## LOC106603687 Heparin cofactor 2-like, Salmo salar

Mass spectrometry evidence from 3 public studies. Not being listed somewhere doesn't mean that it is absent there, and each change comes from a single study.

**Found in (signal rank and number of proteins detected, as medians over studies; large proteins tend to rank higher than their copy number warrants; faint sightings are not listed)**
blood plasma: rank 110 of 370 (1 study)
blood serum: rank 180 of 440 (1 study)
pituitary gland: rank 1700 of 9400 (1 study)
telencephalon: rank 5200 of 9700 (1 study)
cerebellum: rank 6200 of 9300 (1 study)